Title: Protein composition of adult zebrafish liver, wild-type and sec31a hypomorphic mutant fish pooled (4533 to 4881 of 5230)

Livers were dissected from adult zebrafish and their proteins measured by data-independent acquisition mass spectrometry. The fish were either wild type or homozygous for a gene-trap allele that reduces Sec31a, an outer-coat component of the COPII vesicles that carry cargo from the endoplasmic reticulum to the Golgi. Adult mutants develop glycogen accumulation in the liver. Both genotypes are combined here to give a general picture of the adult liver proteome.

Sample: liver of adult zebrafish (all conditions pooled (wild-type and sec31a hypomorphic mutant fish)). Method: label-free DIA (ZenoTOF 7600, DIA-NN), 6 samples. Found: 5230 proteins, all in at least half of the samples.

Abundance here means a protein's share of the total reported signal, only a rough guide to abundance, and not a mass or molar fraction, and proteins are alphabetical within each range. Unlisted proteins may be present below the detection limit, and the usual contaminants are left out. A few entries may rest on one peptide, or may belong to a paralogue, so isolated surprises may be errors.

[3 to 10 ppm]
  a2m2f (Alpha-2-macroglobulin-like isoform X1)
  abcb6
  abhd18 (Protein ABHD18)
  adarb1a (Adenosine deaminase RNA-specific B1a)
  afap1l2 (Actin filament-associated protein 1-like 2)
  afg2b (ATPase family gene 2 protein homolog B)
  ahctf1 (AT hook-containing transcription factor 1)
  ahr2 (Aryl hydrocarbon receptor)
  ak3 (GTP:AMP phosphotransferase AK3, mitochondrial)
  aktip (AKT-interacting protein)
  alkbh8 (tRNA (carboxymethyluridine(34)-5-O)-methyltransferase)
  ano5b (Anoctamin)
  arhgap12b (Rho GTPase-activating protein 12b)
  arhgef18b (Rho/rac guanine nucleotide exchange factor (GEF) 18b)
  arid1ab (AT-rich interactive domain-containing protein 1A)
  arih1l/arih1 (E3 ubiquitin-protein ligase arih1l)
  armh3 (Armadillo-like helical domain-containing protein 3)
  arrb2a (Arrestin, beta 2a)
  arsb (Arylsulfatase B)
  ascc3
  atp6v1b2 (Vacuolar proton pump subunit B)
  bcar1 (Breast cancer anti-estrogen resistance protein 1)
  birc6 (Dual E2 ubiquitin-conjugating enzyme/E3 ubiquitin-protein ligase BIRC6)
  bola1 (BolA-like protein 1)
  brap (BRCA1-associated protein)
  brd4 (Bromodomain-containing protein 4)
  btk (Tyrosine-protein kinase)
  c1qtnf9 (C1q and TNF-related 9)
  c3a.5 (Complement C3)
  c6.1 (Complement component C6 isoform X1)
  cactin (Splicing factor Cactin)
  camk2n2b (Calcium/calmodulin-dependent protein kinase II inhibitor 2)
  camlg (Guided entry of tail-anchored proteins factor)
  capn2b (calpain-2)
  carm1 (Histone-arginine methyltransferase CARM1)
  casc3 (Protein CASC3)
  cbln14 (Cerebellin 14 precursor)
  cbln17 (Cerebellin 17 precursor)
  cbx1b (Chromobox protein homolog 1b isoform X2)
  cbx5 (Cbx5 protein)
  ccdc12 (Coiled-coil domain containing 12)
  ccpg1 (Cell cycle progression 1)
  cd151 (Tetraspanin)
  cdc42bpaa
  cdc42ep4a (CDC42 effector protein (Rho GTPase binding) 4)
  cela1.5 (pancreatic elastase)
  CH211-31O18.3-001 (Novel protein)
  chmp4b (Charged multivesicular body protein 4b)
  clasp2 (CLIP-associating protein 2)
  clca5.2 (Calcium-activated chloride channel regulator 1)
  cnot8 (poly(A)-specific ribonuclease)
  coa6 (Cytochrome c oxidase assembly factor 6)
  cog4 (Conserved oligomeric Golgi complex subunit 4)
  cog5 (Conserved oligomeric Golgi complex subunit 5)
  col1a1b (Collagen, type I, alpha 1b isoform X1)
  colec11 (Collectin-11)
  colgalt1 (Procollagen galactosyltransferase 1)
  commd1 (COMM domain-containing protein 1)
  cox1
  cpsf4 (Cleavage and polyadenylation specificity factor subunit 4)
  crcp (DNA-directed RNA polymerase III subunit RPC9)
  ctrb.3 (chymotrypsin)
  ctsbb (Cathepsin B)
  cul1b (Cullin-1)
  dctn6 (Dynactin subunit 6)
  def6 (Differentially expressed in FDCP 6 homolog)
  dennd2da (DENN/MADD domain containing 2Da isoform 2)
  dhx29 (ATP-dependent RNA helicase DHX29)
  dhx38 (Pre-mRNA-splicing factor ATP-dependent RNA helicase PRP16)
  dnajc7 (DnaJ homolog subfamily C member 7)
  dock8 (Dedicator of cytokinesis protein 8 isoform X2)
  dph6 (Diphthine--ammonia ligase)
  dph6
  dtd2 (D-aminoacyl-tRNA deacylase 2)
  ecm1b (Extracellular matrix protein 1b)
  edc3 (Enhancer of mRNA-decapping protein 3)
  eif4a2 (RNA helicase)
  eif4enif1 (Eukaryotic translation initiation factor 4E nuclear import factor 1)
  elovl5 (Elongation of very long chain fatty acids protein 5)
  emc2 (ER membrane protein complex subunit 2)
  eng (Endoglin)
  enoph1 (Enolase-phosphatase E1)
  eri1 (3'-5' exoribonuclease 1)
  esco2 (N-acetyltransferase ESCO2)
  esrra (Steroid hormone receptor ERR1 isoform X1)
  evi5b (Ecotropic viral integration site 5 protein homolog isoform X6)
  f9a (Coagulation factor IX)
  fam234a (Family with sequence similarity 234 member A)
  fam3c (Protein FAM3C)
  farp1 (FERM, ARHGEF and pleckstrin domain-containing protein 1)
  farp2 (FERM, ARHGEF and pleckstrin domain-containing protein 2)
  fbxo22 (F-box only protein 22)
  fbxo44.3 (Uncharacterized protein LOC767635)
  fbxo9 (F-box only protein 9)
  fis1 (Mitochondrial fission 1 protein)
  fkbp1b (peptidylprolyl isomerase)
  fn3krp (protein-ribulosamine 3-kinase)
  frrs1b
  fryl (Protein furry homolog-like isoform X5)
  fxn (Frataxin, mitochondrial)
  fyco1a (FYVE and coiled-coil domain-containing protein 1)
  gab1 (GRB2-associated-binding protein 1 isoform X1)
  gba1 (Glucosylceramidase)
  gclm (Glutamate--cysteine ligase regulatory subunit)
  gdpd1 (Glycerophosphodiester phosphodiesterase domain-containing 1)
  ggh (folate gamma-glutamyl hydrolase)
  gmfg (Glia maturation factor)
  gnai1 (Guanine nucleotide-binding protein G(i) subunit alpha-1)
  golm1 (Golgi membrane protein 1)
  gopc (Golgi-associated PDZ and coiled-coil motif-containing protein)
  gpatch8 (G patch domain-containing 8)
  gpkow (G-patch domain and KOW motifs-containing protein)
  gtf2h2 (General transcription factor IIH subunit)
  gtpbp10 (GTP-binding protein 10)
  gtpbp3 (5-taurinomethyluridine-[tRNA] synthase subunit GTPB3, mitochondrial)
  gys1 (Glycogen [starch] synthase)
  hcls1 (Hematopoietic cell-specific Lyn substrate 1)
  herpud1 (Homocysteine-inducible, endoplasmic reticulum stress-inducible, ubiquitin-like domain member 1)
  higd2a (HIG1 domain family member 2A, mitochondrial)
  hpn (Serine protease hepsin isoform X1)
  icln
  igflr1 (IGF-like family receptor 1)
  im:7137979
  ireb2 (Iron-responsive element-binding protein 2)
  kbtbd8 (Kelch repeat and BTB domain-containing protein 8)
  khnyn (Protein KHNYN isoform X2)
  larp7 (La-related protein 7)
  limk2 (LIM domain kinase 2)
  LOC100005907
  LOC100331704
  LOC100334619
  LOC100535144 (von Willebrand factor A domain-containing protein 7 isoform X1)
  LOC101884135
  LOC101886774
  LOC103909931
  LOC110438288
  LOC110438445
  LOC110440062
  LOC110440161
  LOC557729 (HIT domain-containing protein)
  LOC795051 (Neuroblast differentiation-associated protein AHNAK-like isoform X1)
  lsm14ab (C19orf13-like protein)
  map4l (Microtubule-associated protein)
  map7d1a (MAP7 domain-containing 1a)
  mapda (N6-Methyl-AMP deaminase)
  mars2 (Methionine--tRNA ligase, mitochondrial)
  mcm5 (DNA replication licensing factor MCM5)
  mcm7 (DNA replication licensing factor MCM7)
  med30 (Mediator of RNA polymerase II transcription subunit 30)
  med6 (Mediator of RNA polymerase II transcription subunit 6)
  med8 (Mediator of RNA polymerase II transcription subunit 8)
  mettl26 (Methyltransferase-like 26)
  mettl8 (tRNA N(3)-cytidine methyltransferase)
  mfap4.5 (Microfibril-associated glycoprotein 4-like precursor)
  micu2 (Calcium uptake protein 2, mitochondrial)
  mocs3 (Adenylyltransferase and sulfurtransferase MOCS3)
  mpc2a (Mitochondrial pyruvate carrier)
  mpzl2b (Epithelial V-like antigen 1)
  mrpl51 (Large ribosomal subunit protein mL51)
  mrps15 (Small ribosomal subunit protein uS15m)
  mrps2 (Small ribosomal subunit protein uS2m)
  mthfd1a (C-1-tetrahydrofolate synthase, cytoplasmic)
  mtmr14 (Phosphatidylinositol-3,5-bisphosphate 3-phosphatase MTMR14 isoform X2)
  mtrr (Methionine synthase reductase)
  mtx3 (Metaxin-3)
  mxa (Interferon-induced GTP-binding protein MxA)
  mylka (Myosin light chain kinase, smooth muscle)
  myorg (Myogenesis-regulating glycosidase)
  ndufaf3 (NADH dehydrogenase [ubiquinone] 1 alpha subcomplex assembly factor 3)
  ndufaf6 (NADH dehydrogenase (ubiquinone) complex I, assembly factor 6)
  nf2a (NF2, moesin-ezrin-radixin-like (MERLIN) tumor suppressor a)
  nfyb
  nfyc (Nuclear transcription factor Y subunit gamma)
  nip7 (60S ribosome subunit biogenesis protein NIP7 homolog)
  nkap (FLJ22626-like)
  nlrc3l (NLR family CARD domain-containing protein 3 isoform X1)
  npsn (Metalloendopeptidase)
  nr2f1b (Nuclear receptor subfamily 2 group F member 1-B)
  nrbp2b (Nuclear receptor-binding protein 2)
  nt5c1bb (5'-nucleotidase, cytosolic IB b)
  nt5e (5'-nucleotidase)
  nubpl (Iron-sulfur cluster transfer protein NUBPL)
  nudt1 (Oxidized purine nucleoside triphosphate hydrolase)
  nudt17 (m7GpppN-mRNA hydrolase NUDT17)
  nudt7 (Peroxisomal coenzyme A diphosphatase NUDT7)
  numa1 (Nuclear mitotic apparatus protein 1)
  nup188 (Nucleoporin NUP188)
  oatx
  osgepl1 (tRNA N6-adenosine threonylcarbamoyltransferase, mitochondrial)
  pam (Peptidyl-glycine alpha-amidating monooxygenase isoform X1)
  pbrm1l (Protein polybromo-1)
  pdcd2 (Programmed cell death 2)
  pdxdc1 (Pyridoxal-dependent decarboxylase domain-containing protein 1)
  pex1 (Peroxisomal ATPase PEX1)
  pfkfb1 (6-phosphofructo-2-kinase/fructose-2, 6-bisphosphatase 1 isoform X1)
  pgm2l1 (Glucose 1,6-bisphosphate synthase)
  phf8 (Histone lysine demethylase PHF8)
  pik3c3 (Phosphatidylinositol 3-kinase catalytic subunit type 3)
  pkz (Z-DNA binding protein kinase)
  pla2g15
  plxnb2a.3 (Uncharacterized protein isoform X1)
  pnisr (Arginine/serine-rich protein PNISR)
  polr1d (DNA-directed RNA polymerases I and III subunit RPAC2)
  polr2i (DNA-directed RNA polymerase subunit)
  polr3e (DNA-directed RNA polymerase III subunit RPC5 isoform X1)
  pom121 (Nuclear envelope pore membrane protein POM 121)
  pon3.2 (Paraoxonase)
  pop1
  ppm1k
  ppp1cc (Serine/threonine-protein phosphatase)
  ppp1r14bb (Ppp1r14b protein)
  ppp3cca (Serine/threonine-protein phosphatase)
  prcc (Proline-rich mitotic checkpoint control factor)
  proca (Vitamin K-dependent protein C)
  prom2 (Prominin-2 isoform X2)
  prss1 (trypsin)
  psmg3 (Proteasome (Prosome, macropain) assembly Chaperone 3)
  ptena (Phosphatidylinositol 3,4,5-trisphosphate 3-phosphatase and dual-specificity protein phosphatase PTEN)
  ptpra (Receptor-type tyrosine-protein phosphatase alpha)
  ptprfa (Receptor-type tyrosine-protein phosphatase F)
  pxna (Paxillin)
  rab20 (RAB20, member RAS oncogene family)
  rab35b (Ras-related protein Rab-35)
  rabep2 (Rab GTPase-binding effector protein 2)
  ralgapb (Ral GTPase-activating protein subunit beta)
  rap2c (small monomeric GTPase)
  rbck1 (RanBP-type and C3HC4-type zinc finger-containing protein 1)
  rbms1a (RNA-binding motif, single-stranded-interacting protein 1 isoform X2)
  rbms2b (RNA-binding motif, single-stranded-interacting protein 2b isoform X1)
  reep3 (Receptor expression-enhancing protein 3)
  relch (RAB11-binding protein RELCH homolog)
  rgr1
  rhogb (Rho-related GTP-binding protein RhoG)
  rimoc1 (RAB7A-interacting MON1-CCZ1 complex subunit 1)
  ro60 (Zgc:123046)
  robo2
  rp2 (Protein XRP2)
  rrp8 (Ribosomal RNA-processing protein 8)
  rxraa/rxrab (Retinoic acid receptor RXR-alpha-A)
  sdk1a (Protein sidekick-1 isoform X2)
  sec61g (Protein transport protein Sec61 subunit gamma)
  septin12 (Septin)
  sgpp1a (Si:ch211-212g7.6)
  sh3gl1b (Endophilin-A2)
  si:ch1073-376c22.1 (V-FBPL)
  si:ch211-113e8.11 (Si:ch211-113e8.11)
  si:ch211-203c5.3 (NLR family CARD domain-containing protein 3)
  si:ch211-222l21.1 (Prothymosin alpha)
  si:ch211-240l19.5 (Si:ch211-240l19.5)
  si:ch211-264f5.6 (Carcinoembryonic antigen-related cell adhesion molecule 5)
  si:ch211-271e10.2 (Uncharacterized protein LOC101886059)
  si:ch211-284e20.8 (Si:ch211-284e20.8 protein)
  si:ch211-59o9.8 (UPF0235 protein C15orf40 homolog)
  si:ch73-103b11.2 (Myosin phosphatase Rho-interacting protein isoform X1)
  si:ch73-106k19.5 (Si:ch73-106k19.5)
  si:ch73-252i11.1 (Uncharacterized protein LOC553517)
  si:ch73-61d6.3 (Occludin)
  si:ch73-6k16.1
  si:dkey-108k21.21 (Histone H1)
  si:dkey-23a13.9 (Histone H1)
  si:dkey-240h12.4 (Death-associated protein kinase 2)
  si:dkey-33c12.4 (Si:dkey-33c12.4)
  si:dkey-78a14.5 (arylamine N-acetyltransferase)
  sike1
  sip1
  slc12a7b (Solute carrier family 12 member 7 isoform X3)
  slc16a1b (Monocarboxylate transporter 1)
  slc16a6a (Monocarboxylate transporter 7)
  slc25a26 (Mitochondrial S-adenosylmethionine carrier protein)
  slc35h1 (Solute carrier family 35 member C2)
  slc44a1a (Choline transporter-like protein)
  smarca5 (SWI/SNF related, matrix associated, actin dependent regulator of chromatin, subfamily a, member 5)
  smarcb1a (SWI/SNF-related matrix-associated actin-dependent regulator of chromatin subfamily B member 1-A)
  smarcd1 (SWI/SNF-related matrix-associated actin-dependent regulator of chromatin subfamily D member 1)
  snrpf (Small nuclear ribonucleoprotein F)
  snx27a (Sorting nexin-27)
  sp1 (Sp1 transcription factor)
  spata20 (Spermatogenesis-associated 20)
  spink2.3 (Ovomucoid)
  srrm2 (Serine/arginine repetitive matrix protein 2 isoform X1)
  stag1a (Cohesin subunit SA)
  stam (Signal transducing adaptor molecule (SH3 domain and ITAM motif) 1)
  stx10 (Syntaxin-10)
  stx8 (Syntaxin-8)
  sun1
  supv3l1 (ATP-dependent RNA helicase SUPV3L1, mitochondrial)
  sybl1 (Vesicle-associated membrane protein 7)
  synj1 (Synaptojanin-1)
  szrd1 (SUZ RNA-binding domain-containing)
  szt2
  taf12 (Transcription initiation factor TFIID subunit 12)
  taf5 (Transcription initiation factor TFIID subunit 5)
  taf6 (Transcription initiation factor TFIID subunit 6)
  tbc1d17 (TBC1 domain family member 15)
  tcea2 (Transcription elongation factor)
  tcf25 (Ribosome quality control complex subunit TCF25 isoform X1)
  tcof1 (Uncharacterized protein tcof1 isoform X2)
  tcp11l2 (T-complex 11, testis-specific-like 2)
  tex2 (Testis-expressed 2)
  tfb1m (rRNA adenine N(6)-methyltransferase)
  timm22 (Mitochondrial import inner membrane translocase subunit TIM22)
  tjp1b
  tle3b (Transducin-like enhancer protein 3-B)
  tmem19 (Transmembrane protein 19)
  tmem223 (Transmembrane protein 223)
  tmem38b (Trimeric intracellular cation channel type B)
  tmub1 (Transmembrane and ubiquitin-like domain-containing protein 1)
  tnpo2b (Transportin-2)
  tnrc6b
  toe1 (Target of EGR1 protein 1)
  trabd (TraB domain-containing protein isoform X1)
  ttpa (Alpha-tocopherol transfer protein)
  tuba7l (Tubulin alpha chain)
  tubb6 (Tubulin beta chain)
  tubgcp2 (Gamma-tubulin complex component)
  txndc15 (Thioredoxin domain-containing protein 15 precursor)
  txndc9 (Thioredoxin domain-containing protein 9)
  uap1l1 (UDP-N-acetylhexosamine pyrophosphorylase-like protein 1)
  ubap2b (Ubiquitin-associated protein 2b isoform X1)
  ubtd1 (Ubiquitin domain-containing protein 1)
  ufsp1 (Inactive Ufm1-specific protease 1)
  ugt1a6 (UDP-glucuronosyltransferase)
  ugt2a5 (UDP-glucuronosyltransferase)
  uqcc4 (Protein CCSMST1-like)
  usp11 (Ubiquitin carboxyl-terminal hydrolase)
  usp30 (Ubiquitin carboxyl-terminal hydrolase 30)
  usp39 (Ubiquitin carboxyl-terminal hydrolase 39)
  utp23 (rRNA-processing protein UTP23 homolog)
  virma (Protein virilizer homolog isoform X2)
  vps13d (Intermembrane lipid transfer protein VPS13D isoform X2)
  vps26bl (Vacuolar protein sorting-associated protein 26B-like)
  vps33a (Vacuolar protein sorting-associated protein 33A)
  vps33b (Vacuolar protein sorting-associated protein 33B)
  washc5 (WASH complex subunit 5)
  wdr26 (WD repeat-containing protein 26)
  wdr37 (WD repeat-containing protein 37)
  wipf2b (WAS/WASL-interacting protein family member 2b isoform X1)
  wu:fa20b03 (Uncharacterized protein KIAA1143 homolog)
  yap1 (Transcriptional coactivator YAP1)
  yipf1 (Protein YIPF)
  yod1 (Ubiquitin thioesterase OTU1)
  zc3h11a (Zinc finger CCCH domain-containing protein 11A isoform X1)
  zc3h14 (Zinc finger CCCH domain-containing protein 14)
  zc3h18 (Zinc finger CCCH domain-containing protein 18)
  zc3h4 (Zinc finger CCCH domain-containing protein 4)
  zgc:194242
  zgc:55781 (UPF0415 protein C7orf25 homolog)
  zmp:0000000624 (Uncharacterized protein C7orf50 homolog)
  znf598 (E3 ubiquitin-protein ligase ZNF598)